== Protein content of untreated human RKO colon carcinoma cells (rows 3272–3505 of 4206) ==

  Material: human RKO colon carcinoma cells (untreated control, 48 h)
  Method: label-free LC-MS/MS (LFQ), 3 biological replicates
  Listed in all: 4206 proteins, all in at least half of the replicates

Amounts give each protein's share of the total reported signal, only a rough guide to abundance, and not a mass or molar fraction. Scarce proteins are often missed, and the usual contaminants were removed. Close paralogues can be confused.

3272. CMAS | 13 ppm
3273. CRYZL1 | 13 ppm
3274. RPS19BP1 | 13 ppm
3275. PRKD2 | 13 ppm
3276. CLPTM1L | 13 ppm
3277. ZFAND1 | 13 ppm
3278. SLC39A14 | 13 ppm
3279. ISCA1 | 13 ppm
3280. SPECC1L | 13 ppm
3281. UGT8 | 13 ppm
3282. MAP7 | 13 ppm
3283. MBNL2 | 13 ppm
3284. ARFGAP3 | 13 ppm
3285. VAMP3 | 13 ppm
3286. FNTB | 13 ppm
3287. ARID2 | 12 ppm
3288. MALT1 | 12 ppm
3289. YTHDF1 | 12 ppm
3290. GPN3 | 12 ppm
3291. SSR3 | 12 ppm
3292. MRPS16 | 12 ppm
3293. SGTB | 12 ppm
3294. CGGBP1 | 12 ppm
3295. TERF2 | 12 ppm
3296. CHCHD6 | 12 ppm
3297. CORO2A | 12 ppm
3298. PPP2R5C | 12 ppm
3299. LRRC8A | 12 ppm
3300. WDR6 | 12 ppm
3301. NPEPL1 | 12 ppm
3302. STK26 | 12 ppm
3303. OTUD4 | 12 ppm
3304. RRM2B | 12 ppm
3305. PANK4 | 12 ppm
3306. PIP4K2A | 12 ppm
3307. ASCC1 | 12 ppm
3308. TK1 | 12 ppm
3309. USP8 | 12 ppm
3310. EIF1AD | 12 ppm
3311. ARGLU1 | 12 ppm
3312. EIF4E2 | 12 ppm
3313. GUF1 | 12 ppm
3314. RBM6 | 12 ppm
3315. ITGA6 | 12 ppm
3316. AKR7A3 | 12 ppm
3317. CYP51A1 | 12 ppm
3318. MYCBP2 | 12 ppm
3319. NES | 12 ppm
3320. CAMSAP3 | 12 ppm
3321. HSF1 | 12 ppm
3322. ARG2 | 12 ppm
3323. HSPA12A | 12 ppm
3324. MRPS6 | 12 ppm
3325. LONP2 | 12 ppm
3326. TRMT2A | 12 ppm
3327. ZC3HC1 | 12 ppm
3328. STAMBP | 12 ppm
3329. GALNT2 | 12 ppm
3330. GCHFR | 12 ppm
3331. PCID2 | 12 ppm
3332. MARS2 | 12 ppm
3333. NOL3 | 12 ppm
3334. ERGIC1 | 12 ppm
3335. RAB3D | 12 ppm
3336. ALG5 | 12 ppm
3337. BPNT2 | 12 ppm
3338. TSC2 | 12 ppm
3339. NECAP2 | 12 ppm
3340. TTF2 | 12 ppm
3341. SNTB2 | 12 ppm
3342. TOR2A | 12 ppm
3343. DTD1 | 12 ppm
3344. AP3S1 | 12 ppm
3345. THOC5 | 12 ppm
3346. MED19 | 12 ppm
3347. COIL | 12 ppm
3348. MRPL14 | 12 ppm
3349. SHC1 | 12 ppm
3350. ARFGEF1 | 12 ppm
3351. DDX49 | 12 ppm
3352. UBL7 | 12 ppm
3353. ATXN7L3B | 12 ppm
3354. ABCB6 | 12 ppm
3355. AMDHD2 | 12 ppm
3356. AAAS | 12 ppm
3357. MRPS14 | 12 ppm
3358. PALD1 | 12 ppm
3359. HEATR5B | 12 ppm
3360. CNOT2 | 12 ppm
3361. SNIP1 | 12 ppm
3362. SLC7A5 | 12 ppm
3363. CHRAC1 | 11 ppm
3364. SHOC2 | 11 ppm
3365. JUND | 11 ppm
3366. SMG6 | 11 ppm
3367. MAX | 11 ppm
3368. MORF4L1 | 11 ppm
3369. RCOR1 | 11 ppm
3370. GGA2 | 11 ppm
3371. NUDT15 | 11 ppm
3372. ANKRD39 | 11 ppm
3373. ARMC10 | 11 ppm
3374. ZMAT2 | 11 ppm
3375. EMC3 | 11 ppm
3376. MRPL54 | 11 ppm
3377. OSBPL3 | 11 ppm
3378. PISD | 11 ppm
3379. ZNF57 | 11 ppm
3380. TNFAIP8 | 11 ppm
3381. TOM1L1 | 11 ppm
3382. MRPS11 | 11 ppm
3383. STAM2 | 11 ppm
3384. FLYWCH2 | 11 ppm
3385. BAG4 | 11 ppm
3386. HELZ | 11 ppm
3387. NFYC | 11 ppm
3388. PAK1 | 11 ppm
3389. HEXA | 11 ppm
3390. MVB12A | 11 ppm
3391. GRN | 11 ppm
3392. PEX3 | 11 ppm
3393. GOLGA5 | 11 ppm
3394. ASCC2 | 11 ppm
3395. BABAM2 | 11 ppm
3396. AP1S2 | 11 ppm
3397. UBASH3B | 11 ppm
3398. ODR4 | 11 ppm
3399. EPHB4 | 11 ppm
3400. ZNF148 | 11 ppm
3401. LSM14B | 11 ppm
3402. MTIF2 | 11 ppm
3403. GADD45GIP1 | 11 ppm
3404. ULBP2 | 11 ppm
3405. XPA | 11 ppm
3406. RANBP6 | 11 ppm
3407. CASP2 | 11 ppm
3408. ZGPAT | 11 ppm
3409. ARMCX3 | 11 ppm
3410. ITSN1 | 11 ppm
3411. CDC40 | 11 ppm
3412. TWSG1 | 11 ppm
3413. IQGAP3 | 11 ppm
3414. EHMT1 | 11 ppm
3415. RIPOR1 | 11 ppm
3416. P4HA2 | 11 ppm
3417. EXOC1 | 11 ppm
3418. MSN | 11 ppm
3419. MED17 | 11 ppm
3420. SLC25A12 | 11 ppm
3421. TIPIN | 11 ppm
3422. MZT2A | 11 ppm
3423. FNBP4 | 11 ppm
3424. SURF2 | 11 ppm
3425. ESS2 | 11 ppm
3426. SEPHS2 | 11 ppm
3427. SLU7 | 11 ppm
3428. BRD3 | 11 ppm
3429. GSDMD | 11 ppm
3430. NDUFA11 | 11 ppm
3431. SCAF8 | 11 ppm
3432. SPTY2D1 | 11 ppm
3433. COQ3 | 11 ppm
3434. SLC25A22 | 11 ppm
3435. SNRNP27 | 11 ppm
3436. SNAP29 | 11 ppm
3437. CAMLG | 11 ppm
3438. LRCH3 | 11 ppm
3439. ACBD5 | 11 ppm
3440. NISCH | 11 ppm
3441. ERAP1 | 11 ppm
3442. OSGEP | 11 ppm
3443. CAMSAP2 | 11 ppm
3444. NT5DC3 | 11 ppm
3445. POLR2J | 11 ppm
3446. NEK9 | 11 ppm
3447. GGA3 | 10 ppm
3448. FHL3 | 10 ppm
3449. GABPA | 10 ppm
3450. CERT1 | 10 ppm
3451. NBAS | 10 ppm
3452. ASS1 | 10 ppm
3453. CCDC25 | 10 ppm
3454. EIF4ENIF1 | 10 ppm
3455. RDH14 | 10 ppm
3456. NR2C2AP | 10 ppm
3457. FCF1 | 10 ppm
3458. ECE1 | 10 ppm
3459. CDC42BPA | 10 ppm
3460. BRI3BP | 10 ppm
3461. RSRC2 | 10 ppm
3462. TOLLIP | 10 ppm
3463. NCK1 | 10 ppm
3464. MICAL1 | 10 ppm
3465. UBR1 | 10 ppm
3466. INTS14 | 10 ppm
3467. SP100 | 10 ppm
3468. TNS4 | 10 ppm
3469. CTTNBP2NL | 10 ppm
3470. ADIRF | 10 ppm
3471. WARS2 | 10 ppm
3472. CEP85 | 10 ppm
3473. ZNF143 | 10 ppm
3474. CHCHD4 | 10 ppm
3475. TSC22D1 | 10 ppm
3476. NCBP3 | 10 ppm
3477. PLEK2 | 10 ppm
3478. NDOR1 | 10 ppm
3479. MBOAT7 | 10 ppm
3480. KIAA2013 | 10 ppm
3481. DHCR24 | 10 ppm
3482. EHMT2 | 10 ppm
3483. INCENP | 10 ppm
3484. MAP3K20 | 10 ppm
3485. METTL16 | 10 ppm
3486. PRKAB2 | 10 ppm
3487. H3BN98 40S ribosomal protein S15a | 10 ppm
3488. CST3 | 10 ppm
3489. GALM | 10 ppm
3490. AKAP17A | 10 ppm
3491. NEMF | 10 ppm
3492. SRGAP2 | 10 ppm
3493. TMED4 | 10 ppm
3494. WDR48 | 10 ppm
3495. LLGL2 | 9.9 ppm
3496. DUSP11 | 9.9 ppm
3497. FAM169A | 9.9 ppm
3498. PMF1 | 9.9 ppm
3499. PTGFRN | 9.9 ppm
3500. TOE1 | 9.9 ppm
3501. COX7C | 9.8 ppm
3502. CASP3 | 9.8 ppm
3503. AAK1 | 9.8 ppm
3504. COQ9 | 9.8 ppm
3505. NDC80 | 9.8 ppm